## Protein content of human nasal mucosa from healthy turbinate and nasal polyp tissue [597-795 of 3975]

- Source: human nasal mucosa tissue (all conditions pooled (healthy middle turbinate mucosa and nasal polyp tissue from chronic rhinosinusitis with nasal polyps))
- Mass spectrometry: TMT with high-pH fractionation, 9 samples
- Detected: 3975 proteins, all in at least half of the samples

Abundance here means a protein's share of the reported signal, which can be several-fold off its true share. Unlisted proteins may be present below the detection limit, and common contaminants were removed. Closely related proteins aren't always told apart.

- ATP5PB (ATP synthase peripheral stalk subunit b, mitochondrial) | 0.039%
- CUL5 (Cullin-5) | 0.039%
- SERPIND1 (Heparin cofactor 2) | 0.039%
- LPO (Lactoperoxidase) | 0.039%
- PSMD6 (26S proteasome non-ATPase regulatory subunit 6) | 0.039%
- PARP9 (Protein mono-ADP-ribosyltransferase PARP9) | 0.039%
- GLOD4 (Glyoxalase domain-containing protein 4) | 0.039%
- NUP133 (Nuclear pore complex protein Nup133) | 0.039%
- ACADM (Medium-chain specific acyl-CoA dehydrogenase, mitochondrial) | 0.039%
- PPP1CB (Serine/threonine-protein phosphatase PP1-beta catalytic subunit) | 0.039%
- VPS13C (Intermembrane lipid transfer protein VPS13C) | 0.039%
- VDAC2 (Non-selective voltage-gated ion channel VDAC2) | 0.039%
- CCAR2 (Cell cycle and apoptosis regulator protein 2) | 0.039%
- PHGDH (D-3-phosphoglycerate dehydrogenase) | 0.039%
- ARHGDIB (Rho GDP-dissociation inhibitor 2) | 0.039%
- SAFB (Scaffold attachment factor B1) | 0.039%
- EIF4G1 (Eukaryotic translation initiation factor 4 gamma 1) | 0.039%
- CAST (Calpastatin) | 0.039%
- RAB7A (Ras-related protein Rab-7a) | 0.039%
- AKR7A2 (Aflatoxin B1 aldehyde reductase member 2) | 0.039%
- ATP13A1 (Endoplasmic reticulum transmembrane helix translocase) | 0.039%
- ALDH1L1 (Cytosolic 10-formyltetrahydrofolate dehydrogenase) | 0.038%
- BANF1 (Barrier-to-autointegration factor) | 0.038%
- CDK5RAP3 (CDK5 regulatory subunit-associated protein 3) | 0.038%
- TXN (Thioredoxin) | 0.038%
- HNRNPH1 (Heterogeneous nuclear ribonucleoprotein H) | 0.038%
- TKFC (Triokinase/FMN cyclase) | 0.038%
- DPYSL2 (Dihydropyrimidinase-related protein 2) | 0.038%
- ATP5F1C (ATP synthase F(1) complex subunit gamma, mitochondrial) | 0.038%
- FBL (rRNA 2'-O-methyltransferase fibrillarin) | 0.038%
- PRDX6 (Peroxiredoxin-6) | 0.038%
- DPYSL3 (Dihydropyrimidinase-related protein 3) | 0.038%
- NIBAN1 (Protein Niban 1) | 0.038%
- TPPP3 (Tubulin polymerization-promoting protein family member 3) | 0.038%
- NDUFS1 (NADH-ubiquinone oxidoreductase 75 kDa subunit, mitochondrial) | 0.038%
- MAGED2 (Melanoma-associated antigen D2) | 0.038%
- UBTF (Nucleolar transcription factor 1) | 0.038%
- RAB35 (Ras-related protein Rab-35) | 0.038%
- ANXA7 (Annexin A7) | 0.038%
- CPNE1 (Copine-1) | 0.038%
- CLIC1 (Chloride intracellular channel protein 1) | 0.037%
- TJP1 (Tight junction protein 1) | 0.037%
- SKIC3 (Superkiller complex protein 3) | 0.037%
- PRMT1 (Protein arginine N-methyltransferase 1) | 0.037%
- IGHG3 (Immunoglobulin heavy constant gamma 3) | 0.037%
- RPL32 (Large ribosomal subunit protein eL32) | 0.037%
- ECH1 (Delta(3,5)-Delta(2,4)-dienoyl-CoA isomerase, mitochondrial) | 0.037%
- NME2 (Nucleoside diphosphate kinase B) | 0.037%
- CTSG (Cathepsin G) | 0.037%
- YWHAH (14-3-3 protein eta) | 0.037%
- NAMPT (Nicotinamide phosphoribosyltransferase) | 0.037%
- PLCG2 (1-phosphatidylinositol 4,5-bisphosphate phosphodiesterase gamma-2) | 0.037%
- TMPO (Lamina-associated polypeptide 2, isoforms beta/gamma) | 0.037%
- PGAM1 (Phosphoglycerate mutase 1) | 0.037%
- NDUFV1 (NADH dehydrogenase [ubiquinone] flavoprotein 1, mitochondrial) | 0.037%
- KNG1 (Kininogen-1) | 0.037%
- MAPK1 (Mitogen-activated protein kinase 1) | 0.037%
- ARHGDIA (Rho GDP-dissociation inhibitor 1) | 0.037%
- H1-3 (Histone H1.3) | 0.037%
- NIBAN2 (Protein Niban 2) | 0.036%
- LIMA1 (LIM domain and actin-binding protein 1) | 0.036%
- ATP5PD (ATP synthase peripheral stalk subunit d, mitochondrial) | 0.036%
- ACSL1 (Long-chain-fatty-acid--CoA ligase 1) | 0.036%
- CNP (2',3'-cyclic-nucleotide 3'-phosphodiesterase) | 0.036%
- RPL26 (Large ribosomal subunit protein uL24) | 0.036%
- GSS (Glutathione synthetase) | 0.036%
- GLO1 (Lactoylglutathione lyase) | 0.036%
- COL4A2 (Collagen alpha-2(IV) chain) | 0.036%
- PCK2 (Phosphoenolpyruvate carboxykinase [GTP], mitochondrial) | 0.036%
- UQCRC2 (Cytochrome b-c1 complex subunit 2, mitochondrial) | 0.036%
- SACM1L (Phosphatidylinositol-3-phosphatase SAC1) | 0.036%
- CDH1 (Cadherin-1) | 0.036%
- LRBA (Lipopolysaccharide-responsive and beige-like anchor protein) | 0.036%
- MMP10 (Stromelysin-2) | 0.036%
- TARS1 (Threonine--tRNA ligase 1, cytoplasmic) | 0.036%
- RAI14 (Ankycorbin) | 0.036%
- CTTN (Src substrate cortactin) | 0.035%
- ORM2 (Alpha-1-acid glycoprotein 2) | 0.035%
- EXOC7 (Exocyst complex component 7) | 0.035%
- DCTN3 (Dynactin subunit 3) | 0.035%
- AFG3L2 (Mitochondrial inner membrane m-AAA protease component AFG3L2) | 0.035%
- CPNE3 (Copine-3) | 0.035%
- TBL2 (Transducin beta-like protein 2) | 0.035%
- TINAGL1 (Tubulointerstitial nephritis antigen-like) | 0.035%
- USP14 (Ubiquitin carboxyl-terminal hydrolase 14) | 0.035%
- CA1 (Carbonic anhydrase 1) | 0.035%
- GMDS (GDP-mannose 4,6 dehydratase) | 0.035%
- DDX19B (ATP-dependent RNA helicase DDX19B) | 0.035%
- PSMA6 (Proteasome subunit alpha type-6) | 0.035%
- SDHB (Succinate dehydrogenase [ubiquinone] iron-sulfur subunit, mitochondrial) | 0.035%
- RPL10A (Large ribosomal subunit protein uL1) | 0.035%
- HCFC1 (Host cell factor 1) | 0.035%
- IGLC2 (Immunoglobulin lambda constant 2) | 0.035%
- PSMC1 (26S proteasome regulatory subunit 4) | 0.035%
- SNX6 (Sorting nexin-6) | 0.035%
- TP53BP1 (TP53-binding protein 1) | 0.035%
- PA2G4 (Proliferation-associated protein 2G4) | 0.035%
- OAS3 (2'-5'-oligoadenylate synthase 3) | 0.035%
- GART (Trifunctional purine biosynthetic protein adenosine-3) | 0.035%
- FBLN2 (Fibulin-2) | 0.034%
- PSMD5 (26S proteasome non-ATPase regulatory subunit 5) | 0.034%
- TES (Testin) | 0.034%
- SRSF6 (Serine/arginine-rich splicing factor 6) | 0.034%
- DDX46 (Probable ATP-dependent RNA helicase DDX46) | 0.034%
- IARS1 (Isoleucine--tRNA ligase, cytoplasmic) | 0.034%
- PSMD11 (26S proteasome non-ATPase regulatory subunit 11) | 0.034%
- SYNE3 (Nesprin-3) | 0.034%
- SRP9 (Signal recognition particle 9 kDa protein) | 0.034%
- UBR4 (E3 ubiquitin-protein ligase UBR4) | 0.034%
- AFDN (Afadin) | 0.034%
- SEC22B (Vesicle-trafficking protein SEC22b) | 0.034%
- FKBP2 (Peptidyl-prolyl cis-trans isomerase FKBP2) | 0.034%
- MNDA (Myeloid cell nuclear differentiation antigen) | 0.034%
- SCFD1 (Sec1 family domain-containing protein 1) | 0.034%
- PCCA (Propionyl-CoA carboxylase alpha chain, mitochondrial) | 0.034%
- SUCLA2 (Succinate--CoA ligase [ADP-forming] subunit beta, mitochondrial) | 0.034%
- UBA2 (SUMO-activating enzyme subunit 2) | 0.034%
- RPL7 (Large ribosomal subunit protein uL30) | 0.033%
- ACTR1A (Alpha-centractin) | 0.033%
- AKT1 (RAC-alpha serine/threonine-protein kinase) | 0.033%
- PTPN6 (Tyrosine-protein phosphatase non-receptor type 6) | 0.033%
- SFXN1 (Sideroflexin-1) | 0.033%
- SEPTIN2 (Septin-2) | 0.033%
- CRAT (Carnitine O-acetyltransferase) | 0.033%
- S100A9 (Protein S100-A9) | 0.033%
- MRC1 (Macrophage mannose receptor 1) | 0.033%
- H6PD (GDH/6PGL endoplasmic bifunctional protein) | 0.033%
- API5 (Apoptosis inhibitor 5) | 0.033%
- LMAN1 (Protein ERGIC-53) | 0.033%
- DNPEP (Aspartyl aminopeptidase) | 0.033%
- SUB1 (Activated RNA polymerase II transcriptional coactivator p15) | 0.033%
- SF3A1 (Splicing factor 3A subunit 1) | 0.033%
- HLA-DRB1 (HLA class II histocompatibility antigen, DRB1 beta chain) | 0.033%
- ARCN1 (Coatomer subunit delta) | 0.033%
- CAPG (Macrophage-capping protein) | 0.033%
- DNAJC3 (DnaJ homolog subfamily C member 3) | 0.033%
- ALDH18A1 (Delta-1-pyrroline-5-carboxylate synthase) | 0.033%
- PC (Pyruvate carboxylase, mitochondrial) | 0.033%
- PDLIM7 (PDZ and LIM domain protein 7) | 0.033%
- EIF3B (Eukaryotic translation initiation factor 3 subunit B) | 0.033%
- CLIP1 (CAP-Gly domain-containing linker protein 1) | 0.033%
- ATP1B1 (Sodium/potassium-transporting ATPase subunit beta-1) | 0.033%
- SLC25A13 (Electrogenic aspartate/glutamate antiporter SLC25A13, mitochondrial) | 0.033%
- CDC42BPB (Serine/threonine-protein kinase MRCK beta) | 0.033%
- GOLGA3 (Golgin subfamily A member 3) | 0.033%
- KIF13B (Kinesin-like protein KIF13B) | 0.033%
- RCC2 (Protein RCC2) | 0.033%
- S100A11 (Protein S100-A11) | 0.033%
- NT5E (5'-nucleotidase) | 0.033%
- MIA3 (Transport and Golgi organization protein 1 homolog) | 0.033%
- FHL1 (Four and a half LIM domains protein 1) | 0.033%
- NUP93 (Nuclear pore complex protein Nup93) | 0.032%
- FLOT2 (Flotillin-2) | 0.032%
- APEH (Acylamino-acid-releasing enzyme) | 0.032%
- ASPH (Aspartyl/asparaginyl beta-hydroxylase) | 0.032%
- ATP6V1B2 (V-type proton ATPase subunit B, brain isoform) | 0.032%
- NDUFA9 (NADH dehydrogenase [ubiquinone] 1 alpha subcomplex subunit 9, mitochondrial) | 0.032%
- MANF (Mesencephalic astrocyte-derived neurotrophic factor) | 0.032%
- EIF3L (Eukaryotic translation initiation factor 3 subunit L) | 0.032%
- FGL2 (Fibroleukin) | 0.032%
- SRPRA (Signal recognition particle receptor subunit alpha) | 0.032%
- DCXR (L-xylulose reductase) | 0.032%
- MACROH2A2 (Core histone macro-H2A.2) | 0.032%
- RPL17 (Large ribosomal subunit protein uL22) | 0.032%
- RPL10 (Large ribosomal subunit protein uL16) | 0.032%
- H2AZ2 (Histone H2A.V) | 0.032%
- PMPCA (Mitochondrial-processing peptidase subunit alpha) | 0.032%
- P0DOX7 (Immunoglobulin kappa light chain) | 0.032%
- ELMO1 (Engulfment and cell motility protein 1) | 0.032%
- GSR (Glutathione reductase, mitochondrial) | 0.032%
- MRC2 (C-type mannose receptor 2) | 0.032%
- RAN (GTP-binding nuclear protein Ran) | 0.032%
- CBR1 (Carbonyl reductase [NADPH] 1) | 0.032%
- JUP (Junction plakoglobin) | 0.032%
- UQCRFS1 (Cytochrome b-c1 complex subunit Rieske, mitochondrial) | 0.032%
- THRAP3 (Thyroid hormone receptor-associated protein 3) | 0.032%
- HLA-A (HLA class I histocompatibility antigen, A alpha chain) | 0.032%
- SQOR (Sulfide:quinone oxidoreductase, mitochondrial) | 0.032%
- HNRNPD (Heterogeneous nuclear ribonucleoprotein D0) | 0.032%
- DDAH1 (N(G),N(G)-dimethylarginine dimethylaminohydrolase 1) | 0.032%
- AIFM1 (Apoptosis-inducing factor 1, mitochondrial) | 0.032%
- HEXB (Beta-hexosaminidase subunit beta) | 0.032%
- SARS1 (Serine--tRNA ligase, cytoplasmic) | 0.032%
- KLC1 (Kinesin light chain 1) | 0.032%
- RPL24 (Large ribosomal subunit protein eL24) | 0.032%
- ST13 (Hsc70-interacting protein) | 0.032%
- MAPRE1 (Microtubule-associated protein RP/EB family member 1) | 0.032%
- CD9 (CD9 antigen) | 0.032%
- EFHD2 (EF-hand domain-containing protein D2) | 0.032%
- EPS15L1 (Epidermal growth factor receptor substrate 15-like 1) | 0.032%
- DDOST (Dolichyl-diphosphooligosaccharide--protein glycosyltransferase 48 kDa subunit) | 0.032%
- MOGS (Mannosyl-oligosaccharide glucosidase) | 0.032%
- STXBP3 (Syntaxin-binding protein 3) | 0.032%
- CUL4B (Cullin-4B) | 0.032%
- RBM12 (RNA-binding protein 12) | 0.032%
- NSDHL (Sterol-4-alpha-carboxylate 3-dehydrogenase, decarboxylating) | 0.031%
- JCHAIN (Immunoglobulin J chain) | 0.031%
- SNX5 (Sorting nexin-5) | 0.031%
- PPIH (Peptidyl-prolyl cis-trans isomerase H) | 0.031%